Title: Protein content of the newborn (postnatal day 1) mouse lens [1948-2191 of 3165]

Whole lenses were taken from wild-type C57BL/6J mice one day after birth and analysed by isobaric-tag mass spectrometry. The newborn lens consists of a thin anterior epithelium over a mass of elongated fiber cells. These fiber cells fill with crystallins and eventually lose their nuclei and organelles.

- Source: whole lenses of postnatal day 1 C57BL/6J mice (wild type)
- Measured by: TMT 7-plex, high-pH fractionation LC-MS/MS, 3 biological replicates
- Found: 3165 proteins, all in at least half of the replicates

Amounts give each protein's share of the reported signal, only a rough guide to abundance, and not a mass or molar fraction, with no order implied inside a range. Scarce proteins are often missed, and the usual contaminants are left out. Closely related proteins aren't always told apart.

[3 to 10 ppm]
- Aasdhppt L-aminoadipate-semialdehyde dehydrogenase-phosphopantetheinyl transferase
- Abat 4-aminobutyrate aminotransferase, mitochondrial
- Ahcyl2 Putative adenosylhomocysteinase 3
- Ak3 GTP:AMP phosphotransferase AK3, mitochondrial
- Aldh16a1 Aldehyde dehydrogenase family 16 member A1
- Aldh3a1 Aldehyde dehydrogenase, dimeric NADP-preferring
- App Amyloid-beta precursor protein
- Appl1 DCC-interacting protein 13-alpha
- Appl2 DCC-interacting protein 13-beta
- Arf6 ADP-ribosylation factor 6
- Arglu1 Arginine and glutamate-rich protein 1
- Arl6 ADP-ribosylation factor-like protein 6
- Arl8a ADP-ribosylation factor-like protein 8A
- Arl8b/Arl8a ADP-ribosylation factor-like protein 8B
- Armc6 Armadillo repeat-containing protein 6
- Ash2l Set1/Ash2 histone methyltransferase complex subunit ASH2
- Asph Aspartyl/asparaginyl beta-hydroxylase
- Atad3a ATPase family AAA domain-containing protein 3A
- Atg3 Ubiquitin-like-conjugating enzyme ATG3
- Atp5mj ATP synthase F(0) complex subunit j, mitochondrial
- Babam2 BRISC and BRCA1-A complex member 2
- Bag1 BAG family molecular chaperone regulator 1
- Bcas2 Pre-mRNA-splicing factor SPF27
- Bcat1 Branched-chain-amino-acid aminotransferase, cytosolic
- Bccip BRCA2 and CDKN1A-interacting protein
- Bphl Serine hydrolase BPHL
- Bri3bp BRI3-binding protein
- Camk2d Calcium/calmodulin-dependent protein kinase type II subunit delta
- Ccdc47 PAT complex subunit CCDC47
- Ccny Cyclin-Y
- Cd151 CD151 antigen
- Cdc5l Cell division cycle 5-like protein
- Cdk1 Cyclin-dependent kinase 1
- Cdk5 Cyclin-dependent kinase 5
- Cers2 Ceramide synthase 2
- Cetn2 Centrin-2
- Cetn3 Centrin-3
- Cfdp1 Craniofacial development protein 1
- Chid1 Chitinase domain-containing protein 1
- Chka Choline kinase alpha
- Cisd2 CDGSH iron-sulfur domain-containing protein 2
- Clip2 CAP-Gly domain-containing linker protein 2
- Clybl Citramalyl-CoA lyase, mitochondrial
- Col4a2 Collagen alpha-2(IV) chain
- Commd2 COMM domain-containing protein 2
- Commd6 COMM domain-containing protein 6
- Coro7 Coronin-7
- Cpsf3 Cleavage and polyadenylation specificity factor subunit 3
- Creld1 Protein disulfide isomerase Creld1
- Creld2 Protein disulfide isomerase Creld2
- Crocc Rootletin
- Csnk1a1 Casein kinase I isoform alpha
- Cstf1 Cleavage stimulation factor subunit 1
- Ctbp1 C-terminal-binding protein 1
- Ctsa Lysosomal protective protein
- Cul4b Cullin-4B
- Dctn6 Dynactin subunit 6
- Dera Deoxyribose-phosphate aldolase
- Dhrs7b Dehydrogenase/reductase SDR family member 7B
- Dlgap4 Disks large-associated protein 4
- Dmtn Dematin
- Dnmbp Dynamin-binding protein
- Dock7 Dedicator of cytokinesis protein 7
- Dpm1 Dolichol-phosphate mannosyltransferase subunit 1
- Drap1 Dr1-associated corepressor
- Dtymk Thymidylate kinase
- Ech1 Delta(3,5)-Delta(2,4)-dienoyl-CoA isomerase, mitochondrial
- Eea1 Early endosome antigen 1
- Eefsec Selenocysteine-specific elongation factor
- Ehd4/Ehd1 EH domain-containing protein 4
- Eif2b4 Translation initiation factor eIF2B subunit delta
- Eipr1 EARP and GARP complex-interacting protein 1
- Emd Emerin
- Epn1 Epsin-1
- Fam114a1 Protein Noxp20
- Fdft1 Squalene synthase
- Fen1 Flap endonuclease 1
- Flad1 FAD synthase
- Flot1 Flotillin-1
- Fto Alpha-ketoglutarate-dependent dioxygenase FTO
- Fxr2 RNA-binding protein FXR2
- Gdpd1 Lysophospholipase D GDPD1
- Glmn Glomulin
- Gmpr GMP reductase 1
- Gnao1 Guanine nucleotide-binding protein G(o) subunit alpha
- Golph3 Golgi phosphoprotein 3
- Grwd1 Glutamate-rich WD repeat-containing protein 1
- Gstm6 Glutathione S-transferase Mu 6
- Hacd3 Very-long-chain (3R)-3-hydroxyacyl-CoA dehydratase 3
- Hars2/Hars1 Histidine--tRNA ligase, mitochondrial
- Hdac6 Protein deacetylase HDAC6
- Hmgcl Hydroxymethylglutaryl-CoA lyase, mitochondrial
- Hook3 Protein Hook homolog 3
- Hopx Homeodomain-only protein
- Hspa2 Heat shock-related 70 kDa protein 2
- Iah1 Isoamyl acetate-hydrolyzing esterase 1 homolog
- Idh3g Isocitrate dehydrogenase [NAD] subunit gamma 1, mitochondrial
- Ier3ip1 Immediate early response 3-interacting protein 1
- Iqgap2 Ras GTPase-activating-like protein IQGAP2
- Irgq Immunity-related GTPase family Q protein
- Iscu Iron-sulfur cluster assembly enzyme ISCU
- Isoc1 Isochorismatase domain-containing protein 1
- Itga2 Integrin alpha-2
- Itsn1 Intersectin-1
- Kdm1a Lysine-specific histone demethylase 1A
- Kifbp KIF-binding protein
- Klhdc4 Kelch domain-containing protein 4
- Kpna6 Importin subunit alpha-7
- Lig3 DNA ligase 3
- Lrrc20 Leucine-rich repeat-containing protein 20
- Lrrfip1 Leucine-rich repeat flightless-interacting protein 1
- Lsm14a Protein LSM14 homolog A
- Lsm4 U6 snRNA-associated Sm-like protein LSm4
- Lsm8 U6 snRNA-associated Sm-like protein LSm8
- Luc7l3 Luc7-like protein 3
- Map4k5 Mitogen-activated protein kinase kinase kinase kinase 5
- Map7 Ensconsin
- Mapk8ip3 C-Jun-amino-terminal kinase-interacting protein 3
- Mcfd2 Multiple coagulation factor deficiency protein 2 homolog
- Mia2 Melanoma inhibitory activity protein 2
- Mien1 Migration and invasion enhancer 1
- Mix23 Protein MIX23
- Mms19 MMS19 nucleotide excision repair protein homolog
- Mob4 MOB-like protein phocein
- Morf4l1 Mortality factor 4-like protein 1
- Mrpl12 Large ribosomal subunit protein bL12m
- Msh6 DNA mismatch repair protein Msh6
- Mta2 Metastasis-associated protein MTA2
- Mtmr7 Phosphatidylinositol-3-phosphate phosphatase MTMR7
- Mtr Methionine synthase
- Mvk Mevalonate kinase
- Myh14 Myosin-14
- Myo18a Unconventional myosin-XVIIIa
- Ndufa7 NADH dehydrogenase [ubiquinone] 1 alpha subcomplex subunit 7
- Ndufa8 NADH dehydrogenase [ubiquinone] 1 alpha subcomplex subunit 8
- Ndufs2 NADH dehydrogenase [ubiquinone] iron-sulfur protein 2, mitochondrial
- Ndufv2 NADH dehydrogenase [ubiquinone] flavoprotein 2, mitochondrial
- Nelfb Negative elongation factor B
- Nsdhl Sterol-4-alpha-carboxylate 3-dehydrogenase, decarboxylating
- Nt5c 5'(3')-deoxyribonucleotidase, cytosolic type
- Nudcd2 NudC domain-containing protein 2
- Nudt9 ADP-ribose pyrophosphatase, mitochondrial
- Nup133 Nuclear pore complex protein Nup133
- Nup62 Nuclear pore glycoprotein p62
- Odr4 Protein odr-4 homolog
- Osbpl9 Oxysterol-binding protein-related protein 9
- Osgep tRNA N6-adenosine threonylcarbamoyltransferase
- Pabpn1 Polyadenylate-binding protein 2
- Pacs2 Phosphofurin acidic cluster sorting protein 2
- Paip2 Polyadenylate-binding protein-interacting protein 2
- Pak1ip1 p21-activated protein kinase-interacting protein 1
- Pccb Propionyl-CoA carboxylase beta chain, mitochondrial
- Pcm1 Pericentriolar material 1 protein
- Pdia5 Protein disulfide-isomerase A5
- Pds5a/Pds5b Sister chromatid cohesion protein PDS5 homolog A
- Pds5b Sister chromatid cohesion protein PDS5 homolog B
- Pex14 Peroxisomal membrane protein PEX14
- Pgm2 Phosphopentomutase
- Pgp Glycerol-3-phosphate phosphatase
- Phf5a PHD finger-like domain-containing protein 5A
- Plod2 Procollagen-lysine,2-oxoglutarate 5-dioxygenase 2
- Plrg1 Pleiotropic regulator 1
- Polr2a DNA-directed RNA polymerase II subunit RPB1
- Ppa2 Inorganic pyrophosphatase 2, mitochondrial
- Ppil3 Peptidyl-prolyl cis-trans isomerase-like 3
- Ppp1cb Serine/threonine-protein phosphatase PP1-beta catalytic subunit
- Ppp2r5c Serine/threonine-protein phosphatase 2A 56 kDa regulatory subunit gamma isoform
- Ppp6c Serine/threonine-protein phosphatase 6 catalytic subunit
- Prkar2a cAMP-dependent protein kinase type II-alpha regulatory subunit
- Prmt3 Protein arginine N-methyltransferase 3
- Prrc2a Protein PRRC2A
- Psme3ip1 PSME3-interacting protein
- Ptn Pleiotrophin
- Q5EBG8 Uncharacterized protein C1orf50 homolog
- Q6PIU9 Uncharacterized protein FLJ45252 homolog
- Q91V76 Ester hydrolase C11orf54 homolog
- Q91WE4 UPF0729 protein C18orf32 homolog
- Rab35 Ras-related protein Rab-35
- Rab5b Ras-related protein Rab-5B
- Rad21 Double-strand-break repair protein rad21 homolog
- Ralgps2 Ras-specific guanine nucleotide-releasing factor RalGPS2
- Ranbp3 Ran-binding protein 3
- Rbm17 Splicing factor 45
- Reep2 Receptor expression-enhancing protein 2
- Rimoc1 RAB7A-interacting MON1-CCZ1 complex subunit 1
- Rnmt mRNA cap guanine-N(7) methyltransferase
- Rprd1b Regulation of nuclear pre-mRNA domain-containing protein 1B
- Rraga Ras-related GTP-binding protein A
- Saal1 Protein SAAL1
- Sap18 Histone deacetylase complex subunit SAP18
- Seh1l Nucleoporin SEH1
- Sephs1 Selenide, water dikinase 1
- Sf3b6 Splicing factor 3B subunit 6
- Shc1 SHC-transforming protein 1
- Sil1 Nucleotide exchange factor SIL1
- Sirt2 NAD-dependent protein deacetylase sirtuin-2
- Slc1a4 Neutral amino acid transporter A
- Slc25a12 Electrogenic aspartate/glutamate antiporter SLC25A12, mitochondrial
- Slk STE20-like serine/threonine-protein kinase
- Smarca5 SWI/SNF-related matrix-associated actin-dependent regulator of chromatin subfamily A member 5
- Smc4 Structural maintenance of chromosomes protein 4
- Smpd2 Sphingomyelin phosphodiesterase 2
- Snca Alpha-synuclein
- Snrnp40 U5 small nuclear ribonucleoprotein 40 kDa protein
- Sort1 Sortilin
- Spag9/Mapk8ip3 C-Jun-amino-terminal kinase-interacting protein 4
- Srrm1/Usp24 Serine/arginine repetitive matrix protein 1
- Srsf9 Serine/arginine-rich splicing factor 9
- Ssu72 RNA polymerase II subunit A C-terminal domain phosphatase SSU72
- Stoml2 Stomatin-like protein 2, mitochondrial
- Supt16h FACT complex subunit SPT16
- Swi5 DNA repair protein SWI5 homolog
- Sypl1 Synaptophysin-like protein 1
- Tacc2 Transforming acidic coiled-coil-containing protein 2
- Tbcc Tubulin-specific chaperone C
- Tbce Tubulin-specific chaperone E
- Thoc3 THO complex subunit 3
- Timm50 Mitochondrial import inner membrane translocase subunit TIM50
- Timm9 Mitochondrial import inner membrane translocase subunit Tim9
- Tmem167a Protein kish-A
- Tmem205 Transmembrane protein 205
- Top2a/Top2b DNA topoisomerase 2-alpha
- Tor1aip1 Torsin-1A-interacting protein 1
- Tox4 TOX high mobility group box family member 4
- Tpm1 Tropomyosin alpha-1 chain
- Trappc1 Trafficking protein particle complex subunit 1
- Trappc2 Trafficking protein particle complex subunit 2
- Trappc4 Trafficking protein particle complex subunit 4
- Triobp TRIO and F-actin-binding protein
- Tsr2 Pre-rRNA-processing protein TSR2 homolog
- Ubqln2 Ubiquilin-2
- Usp15 Ubiquitin carboxyl-terminal hydrolase 15
- Usp24 Ubiquitin carboxyl-terminal hydrolase 24
- Vasp Vasodilator-stimulated phosphoprotein
- Vps26a/Vps26b Vacuolar protein sorting-associated protein 26A
- Vps26b Vacuolar protein sorting-associated protein 26B
- Wasf2 Actin-binding protein WASF2
- Washc4 WASH complex subunit 4
- Xrn2 5'-3' exoribonuclease 2
- Yap1 Transcriptional coactivator YAP1
- Yme1l1 ATP-dependent zinc metalloprotease YME1L1
- Zfr Zinc finger RNA-binding protein
- Znf638 Zinc finger protein 638
- Zyx Zyxin